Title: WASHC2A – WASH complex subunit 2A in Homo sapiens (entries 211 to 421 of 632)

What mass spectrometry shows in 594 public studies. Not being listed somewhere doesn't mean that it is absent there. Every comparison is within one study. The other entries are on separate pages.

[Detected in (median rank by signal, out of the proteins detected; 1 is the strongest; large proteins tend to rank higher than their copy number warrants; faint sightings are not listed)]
  pancreatic cancer cells: no. 2600 of 7000 (2 studies, 2200 to 3000)
  iPS cells: no. 2100 of 4300 (3 studies, 1900 to 4200)
  UT-7 cells: no. 2400 of 5900 (1 study)
  gastric cancer cell lines: no. 2700 of 7500 (1 study)
  Huh1 cells: no. 2400 of 5900 (2 studies, 960 to 3900)
  RKO cells: no. 2600 of 7000 (5 studies, 2100 to 3600)
  memory T cells: no. 2400 of 5500 (1 study)
  iPSC-derived neurons: no. 2600 of 6900 (3 studies, 2500 to 3200)
  WM239A cells: no. 2700 of 7200 (1 study)
  UPMD2 cells: no. 1800 of 3200 (1 study)
  KG-1 cells: no. 2500 of 6000 (1 study)
  DLD-1 cells: no. 2200 of 4600 (5 studies, 1600 to 3800)
  Caco-2 cells: no. 2300 of 5200 (1 study)
  HEL cells: no. 2400 of 5500 (1 study)
  K562 cells: no. 2800 of 7200 (10 studies, middle half 2200 to 3300)
  leukemic stem/progenitor cells: no. 2900 of 7800 (1 study)
  MV4-11 cells: no. 2700 of 6700 (5 studies, 1700 to 3700)
  AMO-1 cells: no. 2400 of 5300 (1 study)
  left atrium: no. 2400 of 5300 (1 study)
  LM3 cells: no. 2400 of 5300 (1 study)
  differentiated neural progenitor cells: no. 2600 of 5900 (1 study)
  ovarian tumor: no. 3000 of 8100 (2 studies, 2800 to 3200)
  T cells: no. 2300 of 4900 (2 studies, 2200 to 2500)
  UM-UC-3 cells: no. 1900 of 3100 (1 study)
  SEM cells: no. 3000 of 8100 (1 study)
  tumor pericytes: no. 2500 of 5600 (1 study)
  MDA-MB-468 cells: no. 2600 of 6200 (4 studies, 2200 to 7500)
  premotor cortex: no. 2100 of 3700 (1 study)
  PC-3 cells: no. 2800 of 6600 (6 studies, 1000 to 4300)
  cultured cancer cells: no. 3100 of 8300 (1 study)
  cancer cell lines: no. 2800 of 6900 (2 studies, 1200 to 4500)
  Huh7 xenograft tumor (Homo sapiens with Mus musculus): no. 2300 of 4400 (1 study)
  Mono-Mac-6 cells: no. 2700 of 6000 (1 study)
  HUVEC: no. 2700 of 6300 (4 studies, 410 to 3600)
  SUM159PT cells: no. 2800 of 6400 (3 studies, 2000 to 4300)
  stem cell-derived cerebral organoids: no. 2600 of 5600 (1 study)
  CaOV3 cells: no. 2400 of 5000 (1 study)
  UPMM3 cells: no. 2000 of 3200 (1 study)
  liver: no. 2500 of 5100 (6 studies, 960 to 4900)
  HepG2 cells: no. 3000 of 7400 (12 studies, middle half 2300 to 4200)
  SD-1 cells: no. 2600 of 5700 (1 study)
  cerebral organoids: no. 2900 of 6800 (3 studies, 2600 to 3300)
  breast tumor: no. 2900 of 6700 (1 study)
  SK-HEP-1 cells: no. 2100 of 3600 (1 study)
  oral squamous cell carcinoma: no. 2400 of 4600 (1 study)
  mobilized peripheral blood CD34+ cells: no. 3200 of 8300 (1 study)
  CD8+ CAR-T cells: no. 2800 of 6400 (1 study)
  hematopoietic stem cells: no. 2100 of 3500 (1 study)
  A549-ACE2 cells: no. 2500 of 5100 (1 study)
  MIA PaCa-2 cells: no. 2800 of 6100 (7 studies, 900 to 5300)
  ChiPS4 cells: no. 2200 of 3900 (1 study)
  A549-ACE2 cells (Homo sapiens with Severe acute respiratory syndrome coronavirus 2): no. 2500 of 5200 (1 study)
  lung microvascular endothelial cells: no. 2400 of 4600 (1 study)
  BT-474 cells: no. 2700 of 5800 (4 studies, 900 to 3400)
  NBL-S cells: no. 2200 of 3900 (1 study)
  H1299 cells: no. 3100 of 7500 (2 studies, 2700 to 3400)
  interventricular septum: no. 2600 of 5400 (1 study)
  trophoblast stem cells: no. 2400 of 4400 (1 study)
  HMC3 cells: no. 3200 of 8200 (1 study)
  MCF10A cells: no. 3100 of 7200 (5 studies, 1700 to 3900)
  Caki-1 cells: no. 2100 of 3400 (1 study)
  ES-2 cells: no. 2500 of 4800 (1 study)
  adipose-derived stem cells: no. 2000 of 3100 (1 study)
  SKM-1 cells: no. 2800 of 6000 (1 study)
  low-density neutrophils: no. 2100 of 3200 (1 study)
  IMR-90 cells: no. 3300 of 8500 (1 study)
  RCC4 cells: no. 2900 of 6300 (1 study)
  honeycomb cyst airway: no. 2200 of 3500 (1 study)
  low-grade serous ovarian carcinoma cell lines: no. 2700 of 5500 (1 study)
  keratinocytes: no. 2400 of 4100 (4 studies, 2100 to 2600)
  K029A cells: no. 3000 of 6600 (1 study)
  HAP1 cells: no. 3100 of 7000 (5 studies, 2200 to 4800)
  LNCaP cells: no. 3200 of 7400 (2 studies, 2700 to 3800)
  MM6 cells: no. 2900 of 5900 (1 study)
  1BR3-hTERT cells: no. 3200 of 7400 (1 study)
  HEL92.1.7 cells: no. 2900 of 5800 (1 study)
  frontal cortex: no. 2300 of 3700 (3 studies, 1700 to 3700)
  placental villi (Homo sapiens with Zika virus): no. 2100 of 3200 (1 study)
  iPSC-derived cardiomyocyte differentiation culture: no. 2500 of 4400 (1 study)
  MFM223 and MDA-MB-231 cells: no. 3200 of 6900 (1 study)
  naive T cells: no. 2800 of 5400 (1 study)
  iPSC-derived astrocytes: no. 3000 of 6000 (2 studies, 1700 to 4200)
  skin: no. 2600 of 4500 (2 studies, 2400 to 2700)
  cancer-associated fibroblasts: no. 3100 of 6700 (2 studies, 2400 to 3900)
  ECRF24 cells: no. 2200 of 3300 (1 study)
  perirhinal cortex: no. 2700 of 4900 (1 study)
  NLF cells: no. 2300 of 3600 (1 study)
  OVSAHO cells: no. 2700 of 5000 (1 study)
  trophectoderm-like cells: no. 3600 of 8600 (1 study)
  IGROV1 cells: no. 2800 of 5200 (1 study)
  pancreatic tumor: no. 3600 of 8200 (2 studies, 2200 to 5000)
  ileum: no. 2300 of 3500 (1 study)
  occipital cortex: no. 2400 of 3800 (1 study)
  glioblastoma cells: no. 3700 of 8700 (2 studies, 2600 to 4800)
  white matter: no. 3300 of 6900 (1 study)
  T24 cells: no. 3500 of 7700 (2 studies, 3300 to 3700)
  kidney organoids: no. 2300 of 3400 (1 study)
  HMEC-1 cells: no. 2300 of 3300 (1 study)
  brain organoids (Homo sapiens with Oropouche virus): no. 2900 of 5200 (1 study)
  cultured adipocytes: no. 3100 of 6000 (1 study)
  parietal cortex: no. 2400 of 3700 (1 study)
  SeAx cells: no. 2400 of 3500 (1 study)
  C-28/I2 cells: no. 2500 of 3800 (1 study)
  colon cancer cells: no. 3200 of 6100 (1 study)
  colon mucosa: no. 2600 of 4200 (1 study)
  proximal tubular epithelial cells: no. 3300 of 6400 (1 study)
  SW620 cells: no. 3400 of 6800 (3 studies, 1800 to 3400)
  umbilical vein endothelial cells: no. 3300 of 6500 (1 study)
  1321N1 cells: no. 4300 of 11000 (1 study)
  patient-derived glioblastoma cells: no. 2600 of 4100 (1 study)
  left ventricle: no. 3100 of 5600 (2 studies, 2100 to 4100)
  LS174T cells: no. 3200 of 6000 (1 study)
  CD4+ T cells: no. 3600 of 7700 (2 studies, 2400 to 4900)
  skin organoid epidermis: no. 3500 of 7100 (1 study)
  SW480 cells: no. 3800 of 8200 (4 studies, 1900 to 4300)
  tumor-associated macrophages: no. 2800 of 4700 (2 studies, 1500 to 4200)
  iPSC-derived endothelial cells: no. 3400 of 6700 (1 study)
  hTERT RPE-1 cells: no. 3700 of 7800 (2 studies, 3100 to 4300)
  D283 Med cells: no. 4100 of 9600 (1 study)
  A375 cells: no. 3300 of 6200 (5 studies, 2100 to 4700)
  A549 cells (Homo sapiens with Influenza A virus): no. 3900 of 8600 (3 studies, 2500 to 6100)
  urothelial tumoroids: no. 2600 of 3800 (1 study)
  colon organoids: no. 3100 of 5400 (2 studies, 1400 to 4800)
  foreskin fibroblasts: no. 3600 of 7200 (1 study)
  entorhinal cortex: no. 2900 of 4800 (1 study)
  CD34+ bone marrow cells: no. 2700 of 4100 (1 study)
  T2 cells: no. 2900 of 4700 (1 study)
  Calu-3 cells (Homo sapiens with Severe acute respiratory syndrome coronavirus 2): no. 3700 of 7500 (2 studies, 2100 to 5300)
  hESC-derived organoids: no. 3600 of 7200 (1 study)
  induced pluripotent stem cells: no. 3800 of 7800 (11 studies, middle half 2500 to 4800)
  U2OS cells: no. 3700 of 7500 (8 studies, middle half 2800 to 3900)
  LGG275 astrocytoma cells: no. 3200 of 5300 (1 study)
  HCT116 cells: no. 3400 of 6100 (10 studies, middle half 2800 to 3800)
  hepatocytes: no. 2800 of 4200 (2 studies, 2200 to 3500)
  SK-N-BE(2) cells: no. 3800 of 7600 (1 study)
  KM12 cells: no. 3600 of 6700 (1 study)
  451Lu cells: no. 2800 of 4000 (1 study)
  JHOC-5 cells: no. 3600 of 6900 (2 studies, 2300 to 5000)
  HT-29 cells: no. 4000 of 8300 (4 studies, 3000 to 4300)
  A375R cells: no. 3300 of 5600 (1 study)
  Jurkat cells: no. 3600 of 6700 (10 studies, middle half 2600 to 3700)
  DU145 cells: no. 3500 of 6200 (2 studies, 2900 to 4100)
  NB1 cells: no. 4000 of 8300 (2 studies, 3600 to 4400)
  bladder cancer cell lines: no. 3100 of 4900 (1 study)
  adrenal gland: no. 3700 of 6900 (2 studies, 3200 to 4100)
  NIH:OVCAR-3 cells: no. 3100 of 4900 (1 study)
  COR-L24 cells: no. 4100 of 8500 (1 study)
  Ramos cells: no. 3300 of 5500 (2 studies, 2800 to 3800)
  pericytes (Homo sapiens with Severe acute respiratory syndrome coronavirus 2): no. 3600 of 6500 (1 study)
  heart left ventricle: no. 3700 of 6800 (2 studies, 3000 to 4400)
  NALM-6 cells: no. 4100 of 8100 (1 study)
  CD4+CCR6+ T cells: no. 3300 of 5000 (1 study)
  pericytes (Homo sapiens with Human immunodeficiency virus 1 with Severe acute respiratory syndrome coronavirus 2): no. 3700 of 6500 (1 study)
  Huh7 cells: no. 4400 of 9000 (4 studies, 3100 to 6700)
  OPM-2 cells: no. 4200 of 8100 (1 study)
  induced hepatocytes: no. 3600 of 5900 (1 study)
  cortical organoids: no. 3300 of 4800 (1 study)
  iPSC-derived microglia: no. 3900 of 6700 (2 studies, 3800 to 3900)
  mesangial cells: no. 3900 of 6800 (1 study)
  KURAMOCHI cells: no. 3400 of 5100 (1 study)
  MCF7 and T47D cells: no. 4100 of 7400 (1 study)
  Burkitt lymphoma tumor: no. 3400 of 4900 (1 study)
  Capan-2 cells: no. 3400 of 4900 (1 study)
  EGI-1 cells: no. 3700 of 5800 (1 study)
  colorectal tumor: no. 4900 of 10000 (1 study)
  OECM-1 cells: no. 4000 of 6700 (1 study)
  SK-MEL-28 cells: no. 5100 of 11000 (1 study)
  substantia nigra: no. 3600 of 5200 (1 study)
  prostate cancer cells: no. 4900 of 9600 (1 study)
  valve interstitial cells: no. 4300 of 7600 (1 study)
  midbrain organoids: no. 4000 of 6300 (1 study)
  jejunal enterocytes: no. 4000 of 6200 (1 study)
  HCCLM3 cells: no. 3900 of 5800 (1 study)
  pluripotent stem cells: no. 3900 of 5600 (1 study)
  anterior lens capsule: no. 3800 of 5500 (1 study)
  colorectal cancer organoids: no. 4100 of 6200 (1 study)
  colon goblet cells: no. 4300 of 6800 (1 study)
  VL-17A cells: no. 4100 of 6100 (1 study)
  brain: no. 4200 of 6300 (1 study)
  jejunal enteroids: no. 4300 of 6700 (1 study)
  TT cells: no. 4800 of 8100 (1 study)
  pericytes: no. 4400 of 6500 (1 study)
  KYSE-270 cells: no. 4900 of 8300 (1 study)
  skin tumor: no. 4400 of 6500 (1 study)
  lung: no. 5400 of 9800 (2 studies)
  LP-1 cells: no. 4900 of 8100 (1 study)
  SW1463 cells: no. 5200 of 8600 (1 study)
  BE(2)-C cells: no. 4900 of 7400 (1 study)
  microglia: no. 4800 of 7200 (1 study)
  NCI-H660 cells: no. 5600 of 9500 (1 study)
  HMy2.C1R cells: no. 5200 of 7700 (1 study)
  iPSC-derived neuronal cells: no. 5300 of 7600 (1 study)
  iPSC-derived cardiomyocytes: no. 5700 of 8500 (2 studies, 3800 to 7700)
  LS180 cells: no. 6800 of 11000 (1 study)
  SNU-C5 cells (Homo sapiens with Escherichia coli): no. 6400 of 9100 (1 study)

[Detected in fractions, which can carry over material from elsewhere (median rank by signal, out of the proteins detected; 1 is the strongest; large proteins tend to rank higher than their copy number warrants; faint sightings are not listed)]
  fibroblasts, organelles (Homo sapiens with Murine respirovirus): no. 340 of 6700 (1 study)
  fibroblasts, organelles: no. 380 of 6700 (1 study)
  T-47D cells, extracellular vesicles: no. 130 of 690 (1 study)
  fibroblasts, cytosol: no. 400 of 6100 (1 study)
  fibroblasts, cytosol (Homo sapiens with Murine respirovirus): no. 400 of 5900 (1 study)
  stomach, ultrafiltrate below 10 kDa: no. 400 of 1700 (1 study)
  seminal plasma, extracellular vesicles: no. 530 of 2200 (1 study)
  iPSC-derived astrocytes, culture medium: no. 930 of 3100 (1 study)
  fibroblasts, nucleus: no. 1400 of 6600 (1 study)
  fibroblasts, nucleus (Homo sapiens with Murine respirovirus): no. 1500 of 6600 (1 study)
  HEK293T cells, microsomes: no. 1500 of 5600 (1 study)
  cerebral cortex, microvessels: no. 1600 of 6100 (1 study)
  naive pluripotent stem cells, chromatin: no. 1700 of 5600 (1 study)
  engineered vascular tissue, soluble extract: no. 2200 of 8100 (1 study)

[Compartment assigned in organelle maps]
  cytosol (UniProt gives early endosome membrane and cell membrane): SGBS preadipocytes, A549 cells
  nucleus (UniProt gives early endosome membrane and cell membrane): NCI-H1975 cells